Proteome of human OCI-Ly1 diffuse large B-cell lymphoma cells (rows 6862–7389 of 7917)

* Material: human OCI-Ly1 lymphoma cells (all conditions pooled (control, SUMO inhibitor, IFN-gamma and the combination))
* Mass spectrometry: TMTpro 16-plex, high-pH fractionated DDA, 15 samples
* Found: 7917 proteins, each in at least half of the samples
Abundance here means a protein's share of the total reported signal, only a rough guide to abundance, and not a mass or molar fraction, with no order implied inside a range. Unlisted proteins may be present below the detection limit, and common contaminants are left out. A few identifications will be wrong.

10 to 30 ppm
(Lyso)-N-acylphosphatidylethanolamine lipase (ABHD4); Peroxisomal acyl-coenzyme A oxidase 3 (ACOX3); Adiponectin receptor protein 1 (ADIPOR1); Proline-rich AKT1 substrate 1 (AKT1S1); Amyloid protein-binding protein 2 (APPBP2); Rho GTPase-activating protein 5 (ARHGAP5); Arrestin domain-containing protein 3 (ARRDC3); Cyclic AMP-dependent transcription factor ATF-7 (ATF7); Seipin (BSCL2); BTB/POZ domain-containing protein 2 (BTBD2); Protein BTG1 (BTG1); Uncharacterized protein C6orf47 (C6orf47); Coiled-coil domain-containing protein 14 (CCDC14); Coiled-coil domain-containing protein 85B (CCDC85B).
Serine-rich coiled-coil domain-containing protein 2 (CCSER2); Cell division control protein 6 homolog (CDC6); Cell division cycle-associated protein 4 (CDCA4); Phosphatidate cytidylyltransferase 2 (CDS2); Protein CEBPZOS (CEBPZOS); Centrosomal protein of 72 kDa (CEP72); Cilia- and flagella-associated protein 36 (CFAP36); Carboxy-terminal domain RNA polymerase II polypeptide A small phosphatase 1 (CTDSP1); DENN domain-containing protein 1A (DENND1A); DNA (cytosine-5)-methyltransferase 3A (DNMT3A); Decapping and exoribonuclease protein (DXO); EEF1A lysine methyltransferase 4 (EEF1AKMT4/EEF1AKMT4-ECE2); Etoposide-induced protein 2.4 homolog (EI24); Laforin (EPM2A).
Envoplakin (EVPL); Exonuclease 3'-5' domain-containing protein 2 (EXD2); Acyl-CoA (8-3)-desaturase (FADS1); Protein FAM219A (FAM219A); FYVE, RhoGEF and PH domain-containing protein 6 (FGD6); Folliculin-interacting protein 1 (FNIP1); Glycerophosphodiester phosphodiesterase 1 (GDE1); G kinase-anchoring protein 1 (GKAP1); G-protein-signaling modulator 3 (GPSM3); tRNA-queuosine alpha-mannosyltransferase (GTDC1); Tumor protein D52 (H0YC42); Intracellular hyaluronan-binding protein 4 (HABP4); Heat shock factor protein 2 (HSF2); Protein-S-isoprenylcysteine O-methyltransferase (ICMT).
DNA-binding protein inhibitor ID-2 (ID2); Interferon gamma receptor 2 (IFNGR2); Interleukin-17 receptor A (IL17RA); Interleukin-2 receptor subunit alpha (IL2RA); Kelch domain-containing protein 10 (KLHDC10); Lymphoid enhancer-binding factor 1 (LEF1); Endothelial lipase (LIPG); Membrane-bound transcription factor site-1 protease (MBTPS1); Myocyte-specific enhancer factor 2C (MEF2C); tRNA N(3)-cytidine methyltransferase METTL6 (METTL6); Sodium-dependent glucose transporter 1 (MFSD4B); MPN domain-containing protein (MPND); 55 kDa erythrocyte membrane protein (MPP1); Nuclear distribution protein nudE-like 1 (NDEL1).
NEDD4 family-interacting protein 2 (NDFIP2); E3 ubiquitin-protein ligase NEDD4 (NEDD4); Neurogranin (NRGN); Diphosphoinositol polyphosphate phosphohydrolase NUDT4B (NUDT4B/NUDT4); Protein-glucosylgalactosylhydroxylysine glucosidase (PGGHG); Phosphoglycerate kinase 2 (PGK2); Phosphorylase b kinase gamma catalytic chain, liver/testis isoform (PHKG2); Phosphoinositide-3-kinase-interacting protein 1 (PIK3IP1); Pituitary homeobox 1 (PITX1); DNA-directed RNA polymerase I subunit RPA12 (POLR1H); Ribonuclease P/MRP protein subunit POP5 (POP5); Apoptosis-stimulating of p53 protein 1 (PPP1R13B); Peptidyl-tRNA hydrolase (PTRH1); Dihydropteridine reductase (QDPR).
Prenylated Rab acceptor protein 1 (RABAC1); Ras-related protein Ral-B (RALB); CAAX prenyl protease 2 (RCE1); Regulator of G-protein signaling 13 (RGS13); E3 ubiquitin ligase RNF121 (RNF121/RNF175); Ribonuclease P protein subunit p25 (RPP25); Ryanodine receptor 1 (RYR1); Histone-lysine N-methyltransferase SETD5 (SETD5); SKI family transcriptional corepressor 1 (SKOR1); Natural resistance-associated macrophage protein 2 (SLC11A2); Equilibrative nucleoside transporter 2 (SLC29A2); Solute carrier family 35 member E1 (SLC35E1); Protein SLX4IP (SLX4IP); Protein spinster homolog 1 (SPNS1).
Small VCP/p97-interacting protein (SVIP); Tectonin beta-propeller repeat-containing protein 2 (TECPR2); Transmembrane protein 238 (TMEM238); Transmembrane protein 41B (TMEM41B); E3 ubiquitin-protein ligase TRIM13 (TRIM13); tRNA 2'-phosphotransferase 1 (TRPT1); Histone demethylase UTY (UTY); Vimentin-type intermediate filament-associated coiled-coil protein (VMAC); Winged helix repair factor 1 (WHR1); Protein YIPF6 (YIPF6); Zinc finger BED domain-containing protein 3 (ZBED3); Zinc finger and BTB domain-containing protein 7B (ZBTB7B); Zinc finger protein 267 (ZNF267); Zinc finger protein 410 (ZNF410).
Zinc finger protein 688 (ZNF688); Zinc finger protein 7 (ZNF7/ZIK1); Zinc finger protein 773 (ZNF773/ZNF419).

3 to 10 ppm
Phospholipid-transporting ATPase ABCA1 (ABCA1); Phospholipid-transporting ATPase ABCA7 (ABCA7); Monoacylglycerol lipase ABHD6 (ABHD6); Abl interactor 2 (ABI2); Actin-binding LIM protein 3 (ABLIM3); Acyl-CoA dehydrogenase family member 10 (ACAD10); Lysosomal acid phosphatase (ACP2); Acetyl-coenzyme A synthetase, cytoplasmic (ACSS2); Disintegrin and metalloproteinase domain-containing protein 28 (ADAM28); Adenylate cyclase type 3 (ADCY3); Adenylate cyclase type 7 (ADCY7); 1-acyl-sn-glycerol-3-phosphate acyltransferase alpha (AGPAT1); Anterior gradient protein 2 homolog (AGR2); Probable dolichyl pyrophosphate Glc1Man9GlcNAc2 alpha-1,3-glucosyltransferase (ALG8); Arachidonate 5-lipoxygenase-activating protein (ALOX5AP); Archaemetzincin-2 (AMZ2); Protein angel homolog 1 (ANGEL1); Protein angel homolog 2 (ANGEL2); Ankyrin repeat domain-containing protein 46 (ANKRD46); AP-2 complex subunit sigma (AP2S1); Gamma-secretase subunit APH-1A (APH1A); Aprataxin and PNK-like factor (APLF); DNA dC->dU-editing enzyme APOBEC-3G (APOBEC3G); Apoptosis-resistant E3 ubiquitin protein ligase 1 (AREL1); Histone-lysine N-methyltransferase ASH1L (ASH1L); Aspartyl/asparaginyl beta-hydroxylase (ASPH); Cyclic AMP-dependent transcription factor ATF-6 alpha (ATF6); Cysteine protease ATG4D (ATG4D).
Ataxin-7-like protein 2 (ATXN7L2); Beta-1,4-galactosyltransferase 3 (B4GALT3); Bcl-2-binding component 3, isoforms 1/2 (BBC3); Bublin coiled-coil protein (BBLN); Bardet-Biedl syndrome 2 protein (BBS2); Apoptosis regulator Bcl-2 (BCL2); B-cell CLL/lymphoma 9 protein (BCL9); BEN domain-containing protein 4 (BEND4); Baculoviral IAP repeat-containing protein 3 (BIRC3); Biogenesis of lysosome-related organelles complex 1 subunit 4 (BLOC1S4); BTB/POZ domain-containing protein 10 (BTBD10); Uncharacterized protein C14orf93 (C14orf93); Protein C1orf43 (C1orf43); UPF0462 protein C4orf33 (C4orf33); Uncharacterized protein C5orf34 (C5orf34); Carbonic anhydrase 9 (CA9); CDK5 and ABL1 enzyme substrate 2 (CABLES2); Protein CBFA2T3 (CBFA2T3); Leucine-rich repeat transmembrane protein CCDC168 (CCDC168); Coiled-coil domain-containing protein 71 (CCDC71); Cyclin-C (CCNC); Cyclin-Q (CCNQ); Cell cycle progression protein 1 (CCPG1); Serine/threonine-protein kinase MRCK beta (CDC42BPB); Sororin (CDCA5); CDKN2AIP N-terminal-like protein (CDKN2AIPNL); Cysteine-rich DPF motif domain-containing protein 1 (CDPF1); DNA replication factor Cdt1 (CDT1).
CCAAT/enhancer-binding protein beta (CEBPB); Centromere protein W (CENPW); Cell growth regulator with EF hand domain protein 1 (CGREF1); Cholinephosphotransferase 1 (CHPT1); C-type lectin domain family 2 member D (CLEC2D); CKLF-like MARVEL transmembrane domain-containing protein 6 (CMTM6); Nuclear envelope phosphatase-regulatory subunit 1 (CNEP1R1); Cannabinoid receptor 2 (CNR2); Coenzyme Q-binding protein COQ10 homolog B, mitochondrial (COQ10B); Cytoplasmic polyadenylation element-binding protein 3 (CPEB3); Complexin-1 (CPLX1); Copine-2 (CPNE2); Death domain-containing protein CRADD (CRADD); Carnitine O-acetyltransferase (CRAT); Ciliary rootlet coiled-coil protein 2 (CROCC2); CREB-regulated transcription coactivator 3 (CRTC3); Carboxy-terminal domain RNA polymerase II polypeptide A small phosphatase 2 (CTDSP2); CTTNBP2 N-terminal-like protein (CTTNBP2NL); Cullin-7 (CUL7); Coxsackievirus and adenovirus receptor (CXADR); CXXC-type zinc finger protein 5 (CXXC5); DCN1-like protein 3 (DCUN1D3); N(G),N(G)-dimethylarginine dimethylaminohydrolase 1 (DDAH1); DENN domain-containing protein 1B (DENND1B); Diacylglycerol O-acyltransferase 1 (DGAT1); Protein DGCR6L (DGCR6L/DGCR6); Dehydrogenase/reductase SDR family member 13 (DHRS13); Polyprenol dehydrogenase (DHRSX).
Distal membrane-arm assembly complex protein 1 (DMAC1); Dynein axonemal heavy chain 5 (DNAH5); DNL-type zinc finger protein (DNLZ); Protein DOP1B (DOP1B); Dolichol-phosphate mannosyltransferase subunit 3 (DPM3); Dual specificity phosphatase 28 (DUSP28); Cytoplasmic dynein 2 intermediate chain 1 (DYNC2I1); Transcription factor E4F1 (E4F1); ELL-associated factor 1 (EAF1); Structure-specific endonuclease subunit EME1 (EME1); Beta-enolase (ENO3); Putative EP400-like protein (EP400P1); Epithelial cell adhesion molecule (EPCAM); Exostosin-2 (EXT2); Fanconi anemia core complex-associated protein 20 (FAAP20); Fibulin-1 (FBLN1); F-box/LRR-repeat protein 14 (FBXL14); F-box/LRR-repeat protein 17 (FBXL17); F-box/LRR-repeat protein 8 (FBXL8); F-box only protein 2 (FBXO2); F-box only protein 44 (FBXO44); IgGFc-binding protein (FCGBP); Fasciculation and elongation protein zeta-2 (FEZ2); FHF complex subunit HOOK-interacting protein 1B (FHIP1B); Peptidyl-prolyl cis-trans isomerase FKBP7 (FKBP7); Galactose mutarotase (GALM); Polypeptide N-acetylgalactosaminyltransferase 4 (GALNT4); Guanidinoacetate N-methyltransferase (GAMT).
Gamma-glutamylaminecyclotransferase (GGACT); Glutamine synthetase (GLUL); GMP reductase 1 (GMPR); Golgi reassembly-stacking protein 1 (GORASP1); G patch domain-containing protein 2-like (GPATCH2L); Gasdermin-B (GSDMB); Glutathione S-transferase Mu 1 (GSTM1/GSTM2/GSTM5); Histone H2B type 1-C/E/F/G/I (H2BC4/H2BC15/H2BC5/…); 3-hydroxyanthranilate 3,4-dioxygenase (HAAO); Hepatocyte growth factor activator serine protease (HGFAC); HMG domain-containing protein 4 (HMGXB4); Heterogeneous nuclear ribonucleoprotein L-like (HNRNPLL); BLOC-3 complex member HPS1 (HPS1); Homologous recombination OB-fold protein (HROB); Probable gluconokinase (IDNK); INO80 complex subunit D (INO80D); Inositol polyphosphate 1-phosphatase (INPP1); Dynein regulatory complex protein 10 (IQCD); Tyrosine-protein kinase JAK2 (JAK2); Tyrosine-protein kinase JAK3 (JAK3); Jun dimerization protein 2 (JDP2); 2-oxoglutarate and iron-dependent oxygenase JMJD4 (JMJD4); Junction plakoglobin (JUP); BTB/POZ domain-containing protein KCTD12 (KCTD12); Lysine-specific demethylase 6B (KDM6B); KICSTOR subunit 2 (KICS2); Kinesin-like protein KIF16B (KIF16B); Kinesin-like protein KIF21A (KIF21A).
Kinesin-associated protein 3 (KIFAP3); Kelch domain-containing protein 2 (KLHDC2); Kelch-like protein 22 (KLHL22); N-lysine methyltransferase KMT5A (KMT5A); Histone-lysine N-methyltransferase KMT5B (KMT5B); KICSTOR complex protein kaptin (KPTN); Trans-3-hydroxy-L-proline dehydratase (L3HYPDH); Purine nucleoside phosphorylase LACC1 (LACC1); Protein LBH (LBH); LIM domain-binding protein 1 (LDB1); Low-density lipoprotein receptor class A domain-containing protein 4 (LDLRAD4); Low density lipoprotein receptor adapter protein 1 (LDLRAP1); LIX1-like protein (LIX1L); LIM domain transcription factor LMO4 (LMO4); Uncharacterized protein (LOC122526780); Leucine-rich repeat-containing protein 1 (LRRC1); Lymphocyte antigen 96 (LY96); LYR motif-containing protein 1 (LYRM1); LysM and putative peptidoglycan-binding domain-containing protein 1 (LYSMD1); Mastermind-like protein 1 (MAML1); Alpha-mannosidase 2C1 (MAN2C1); Glycoprotein endo-alpha-1,2-mannosidase (MANEA); Mitogen-activated protein kinase kinase kinase 3 (MAP3K3); Ensconsin (MAP7); Mediator of RNA polymerase II transcription subunit 11 (MED11); Mediator of RNA polymerase II transcription subunit 19 (MED19); Multiple epidermal growth factor-like domains protein 9 (MEGF9); Meteorin-like protein (METRNL).
UNC93-like protein MFSD11 (MFSD11); Molybdate-anion transporter (MFSD5); Major facilitator superfamily domain-containing protein 6 (MFSD6); E3 ubiquitin-protein ligase MIB2 (MIB2); Mitoguardin 1 (MIGA1); DNA mismatch repair protein Mlh3 (MLH3); Max-like protein X (MLX); Cyanocobalamin reductase / alkylcobalamin dealkylase (MMACHC); Multimerin-1 (MMRN1); Large ribosomal subunit protein mL52 (MRPL52); Small ribosomal subunit protein uS3m (MRPS24); Myb/SANT-like DNA-binding domain-containing protein 4 (MSANTD4); Mitochondrial peptide methionine sulfoxide reductase (MSRA); ATP synthase F(0) complex subunit a (MT-ATP6); NADH-ubiquinone oxidoreductase chain 4 (MT-ND4); Metallothionein-1F (MT1F); Metal regulatory transcription factor 1 (MTF1); Adenine DNA glycosylase (MUTYH); Myc proto-oncogene protein (MYC); SOSS complex subunit B1 (NABP2); N-acylneuraminate-9-phosphatase (NANP); Nectin-1 (NECTIN1); Serine/threonine-protein kinase Nek2 (NEK2); Ninjurin-2 (NINJ2); Magnesium transporter NIPA1 (NIPA1); NIPA-like protein 3 (NIPAL3); Oxysterols receptor LXR-beta (NR1H2); 7-methylguanosine phosphate-specific 5'-nucleotidase (NT5C3B).
Protein N-terminal glutamine amidohydrolase (NTAQ1); Iron-sulfur cluster transfer protein NUBPL (NUBPL); Neurexophilin-4 (NXPH4); Calcium release-activated calcium channel protein 1 (ORAI1); Platelet-activating factor acetylhydrolase 2, cytoplasmic (PAFAH2); PAXIP1-associated glutamate-rich protein 1 (PAGR1); Phenazine biosynthesis-like domain-containing protein (PBLD); Pterin-4-alpha-carbinolamine dehydratase (PCBD1); Protein piccolo (PCLO); Purkinje cell protein 4-like protein 1 (PCP4L1); High affinity 3',5'-cyclic-AMP phosphodiesterase 7A (PDE7A); Acyltransferase PGAP2 (PGAP2); PHD finger protein 1 (PHF1); Phosphatidylinositol N-acetylglucosaminyltransferase subunit A (PIGA); Membrane-associated phosphatidylinositol transfer protein 1 (PITPNM1); Serine/threonine-protein kinase N3 (PKN3); Zinc finger protein PLAGL2 (PLAGL2); PI-PLC X domain-containing protein 1 (PLCXD1); Phospholipase D2 (PLD2); Mitochondrial cardiolipin hydrolase (PLD6); Pleckstrin homology domain-containing family G member 2 (PLEKHG2); Pleckstrin homology domain-containing family O member 1 (PLEKHO1); Proline-rich nuclear receptor coactivator 1 (PNRC1); GDP-fucose protein O-fucosyltransferase 2 (POFUT2); DNA-directed RNA polymerases I, II, and III subunit RPABC5 (POLR2L); Liprin-alpha-3 (PPFIA3); Periplakin (PPL); Protein phosphatase 1 regulatory subunit 15B (PPP1R15B).
Protein phosphatase 1 regulatory subunit 16A (PPP1R16A); Protein phosphatase 1 regulatory subunit 37 (PPP1R37); Protein phosphatase 1 regulatory subunit 3E (PPP1R3E); Peroxisome proliferator-activated receptor gamma coactivator-related protein 1 (PPRC1); PRELI domain containing protein 3B (PRELID3B); Prickle-like protein 1 (PRICKLE1); 5'-AMP-activated protein kinase subunit beta-2 (PRKAB2); Serine/threonine-protein kinase D3 (PRKD3); cAMP-dependent protein kinase catalytic subunit PRKX (PRKX/PRKY); Major prion protein (PRNP); Proline and serine rich 3 (PROSER3); Tyrosine-protein phosphatase non-receptor type 12 (PTPN12); Tyrosine-protein phosphatase non-receptor type 18 (PTPN18); Receptor-type tyrosine-protein phosphatase F (PTPRF); Protein preY, mitochondrial (PYURF); R3H domain-containing protein 4 (R3HDM4); Rab11 family-interacting protein 2 (RAB11FIP2); Ras-related protein Rab-25 (RAB25); Ras-related protein Rab-3B (RAB3B); Ras-related protein Rab-8B (RAB8B); DNA repair protein RAD51 homolog 4 (RAD51D); RPA-related protein RADX (RADX); Ran guanine nucleotide release factor (RANGRF); Rap guanine nucleotide exchange factor 2 (RAPGEF2); Ras association domain-containing protein 1 (RASSF1); Ras association domain-containing protein 7 (RASSF7); Splicing regulator RBM11 (RBM11); RNA-binding protein 4 (RBM4).
E3 ubiquitin-protein ligase RBX1 (RBX1); DNA polymerase zeta catalytic subunit (REV3L); Regucalcin (RGN); Regulator of G-protein signaling 10 (RGS10); Rhomboid-related protein 4 (RHBDD1); Rho-related GTP-binding protein RhoQ (RHOQ); RING finger protein 145 (RNF145); E3 ubiquitin-protein ligase RNF146 (RNF146); RING-box protein 2 (RNF7); Ribosomal protein uL24-like (RPL26L1); Ribonuclease P protein subunit p21 (RPP21); Small ribosomal subunit protein uS12 (RPS23); RNA pseudouridylate synthase domain-containing protein 1 (RPUSD1); RUN and FYVE domain-containing protein 2 (RUFY2); Protein S100-A9 (S100A9); Sterile alpha motif domain-containing protein 12 (SAMD12); Store-operated calcium entry-associated regulatory factor (SARAF); Secretory carrier-associated membrane protein 5 (SCAMP5); Sterol regulatory element-binding protein cleavage-activating protein (SCAP); Scavenger receptor cysteine-rich domain-containing protein SCART1 (SCART1); Protein transport protein Sec61 subunit gamma (SEC61G); Small EDRK-rich factor 1 (SERF1A); Serpin B8 (SERPINB8); Sestrin-2 (SESN2); Protein SFI1 homolog (SFI1); Sideroflexin-5 (SFXN5); SH3 domain and tetratricopeptide repeat-containing protein 1 (SH3TC1); Shieldin complex subunit 1 (SHLD1).
Sigma non-opioid intracellular receptor 1 (SIGMAR1); NAD-dependent protein deacetylase sirtuin-7 (SIRT7); Spindle and kinetochore-associated protein 2 (SKA2); Solute carrier family 15 member 3 (SLC15A3); Sialin (SLC17A5); Reduced folate transporter (SLC19A1); Mitoferrin-2 (SLC25A28); Equilibrative nucleoside transporter 3 (SLC29A3); Proton-coupled zinc antiporter SLC30A1 (SLC30A1); Zinc transporter ZIP1 (SLC39A1); Zinc transporter SLC39A7 (SLC39A7); Solute carrier family 41 member 3 (SLC41A3); Sodium-dependent multivitamin transporter (SLC5A6); SMC5-SMC6 complex localization factor protein 2 (SLF2); Essential MCU regulator, mitochondrial (SMDT1); Small integral membrane protein 7 (SMIM7); Small integral membrane protein 8 (SMIM8); Single-strand selective monofunctional uracil DNA glycosylase (SMUG1); snRNA-activating protein complex subunit 5 (SNAPC5); Sorting nexin-20 (SNX20); Vinexin (SORBS3); Ankyrin repeat domain-containing protein SOWAHD (SOWAHD); Transcription factor SOX-12 (SOX12); Spermatogenesis-associated protein 2 (SPATA2); SPATS2-like protein (SPATS2L); Signal peptide peptidase-like 3 (SPPL3); Sprouty-related, EVH1 domain-containing protein 2 (SPRED2); SPRY domain-containing protein 3 (SPRYD3).
Calcium-responsive transactivator (SS18L1); Afadin- and alpha-actinin-binding protein (SSX2IP); StAR-related lipid transfer protein 3 (STARD3); StAR-related lipid transfer protein 5 (STARD5); Serine/threonine-protein kinase 3 (STK3); Serine/threonine-protein kinase 35 (STK35); Stomatin-like protein 1 (STOML1); Syntaxin-binding protein 1 (STXBP1); Formylglycine-generating enzyme (SUMF1); Small vasohibin-binding protein (SVBP); Synaptojanin-2 (SYNJ2); Protein SYS1 homolog (SYS1); TGF-beta-activated kinase 1 and MAP3K7-binding protein 3 (TAB3); Transcriptional adapter 2-alpha (TADA2A); TATA box-binding protein-associated factor RNA polymerase I subunit B (TAF1B); Transcription initiation factor TFIID subunit 8 (TAF8); Transport and Golgi organization protein 2 homolog (TANGO2); TBC domain-containing protein kinase-like protein (TBCK); Transforming growth factor beta regulator 1 (TBRG1); Transcription elongation factor A protein-like 1 (TCEAL1); Tubulin epsilon and delta complex protein 2 (TEDC2); Calcineurin B homologous protein 3 (TESC); Homeobox protein TGIF2 (TGIF2); Mitochondrial import inner membrane translocase subunit Tim17-A (TIMM17A); Transmembrane 7 superfamily member 3 (TM7SF3); Transmembrane protein 104 (TMEM104); Transmembrane protein 106C (TMEM106C); Transmembrane protein 160 (TMEM160).
Protein kish-A (TMEM167A); Transmembrane protein 179B (TMEM179B); Transmembrane protein 19 (TMEM19); Transmembrane protein 41A (TMEM41A); Mechanosensitive cation channel TMEM63B (TMEM63B); DGAT1/2-independent enzyme synthesizing storage lipids (TMEM68); Transmembrane protein 94 (TMEM94); Trimethyllysine dioxygenase, mitochondrial (TMLHE); Tumor necrosis factor alpha-induced protein 3 (TNFAIP3); Tumor necrosis factor alpha-induced protein 8-like protein 2 (TNFAIP8L2); Tumor necrosis factor receptor superfamily member 13C (TNFRSF13C); Troponin C, skeletal muscle (TNNC2); Quinone oxidoreductase PIG3 (TP53I3); E3 ubiquitin-protein ligase TRIM68 (TRIM68); E3 ubiquitin-protein ligase TRIM7 (TRIM7); E3 ubiquitin-protein ligase TRIM8 (TRIM8); tRNA (adenine(37)-N6)-methyltransferase (TRMO); Tetraspanin-13 (TSPAN13); Tetraspanin-33 (TSPAN33); Tau-tubulin kinase 2 (TTBK2); Tetratricopeptide repeat protein 21B (TTC21B); Tubby-related protein 3 (TULP3); Thioredoxin domain-containing protein 11 (TXNDC11); tRNA wybutosine-synthesizing protein 5 (TYW5); Ubiquitin-conjugating enzyme E2 J2 (UBE2J2); Ubiquitin-protein ligase E3B (UBE3B); Uridine-cytidine kinase 1 (UCK1); UBAP1-MVB12-associated (UMA)-domain containing protein 1 (UMAD1).
Protein unc-119 homolog A (UNC119); Ubiquitin carboxyl-terminal hydrolase 45 (USP45); Ubiquitin carboxyl-terminal hydrolase 54 (USP54); UV-stimulated scaffold protein A (UVSSA); Vitamin K epoxide reductase complex subunit 1 (VKORC1); Vacuole membrane protein 1 (VMP1); Vacuolar protein sorting-associated protein 26B (VPS26B); WD repeat-containing protein 20 (WDR20); WD repeat-containing protein 25 (WDR25); WD repeat domain phosphoinositide-interacting protein 3 (WDR45B); WD repeat-containing protein 53 (WDR53); WD repeat-containing protein WRAP73 (WRAP73); DNA repair protein XRCC2 (XRCC2); Zinc finger and BTB domain-containing protein 18 (ZBTB18); Zinc finger and BTB domain-containing protein 3 (ZBTB3); Zinc finger and BTB domain-containing protein 43 (ZBTB43); Zinc finger and BTB domain-containing protein 9 (ZBTB9); Zinc finger CCCH domain-containing protein 10 (ZC3H10); Zinc finger C4H2 domain-containing protein (ZC4H2); Palmitoyltransferase ZDHHC2 (ZDHHC2); AN1-type zinc finger protein 3 (ZFAND3); Zinc finger protein ZFAT (ZFAT); Zinc finger protein 82 homolog (ZFP82); Zinc finger MYM-type protein 6 (ZMYM6); Zinc finger MYND domain-containing protein 11 (ZMYND11); Zinc finger protein 134 (ZNF134); Zinc finger protein 185 (ZNF185); Zinc finger protein 236 (ZNF236).
Zinc finger protein 263 (ZNF263); Zinc finger protein 273 (ZNF273); Zinc finger protein 275 (ZNF275); Zinc finger protein 28 (ZNF28); Zinc finger protein 286A (ZNF286A/ZNF286B); Zinc finger protein 3 (ZNF3); Zinc finger protein 331 (ZNF331); Zinc finger protein 335 (ZNF335); Zinc finger protein 350 (ZNF350); Zinc finger protein 367 (ZNF367); Zinc finger protein 394 (ZNF394); Zinc finger protein 395 (ZNF395); Zinc finger protein 414 (ZNF414); Zinc finger protein 417 (ZNF417); Zinc finger protein 524 (ZNF524); Zinc finger protein 557 (ZNF557); Zinc finger protein 562 (ZNF562); Zinc finger protein 566 (ZNF566); Zinc finger protein 594 (ZNF594); Zinc finger protein 623 (ZNF623); Zinc finger protein 652 (ZNF652); Zinc finger protein 669 (ZNF669); Zinc finger protein 670 (ZNF670); Zinc finger protein 680 (ZNF680); Zinc finger protein 689 (ZNF689); Zinc finger protein 708 (ZNF708); Zinc finger protein 709 (ZNF709); Zinc finger protein 746 (ZNF746).
Zinc finger protein 784 (ZNF784); Zinc finger protein 808 (ZNF808); Zinc finger protein 814 (ZNF814); Zinc finger HIT domain-containing protein 1 (ZNHIT1); Zinc finger and SCAN domain-containing protein 16 (ZSCAN16); Zinc finger and SCAN domain-containing protein 29 (ZSCAN29); Zinc finger-containing ubiquitin peptidase 1 (ZUP1).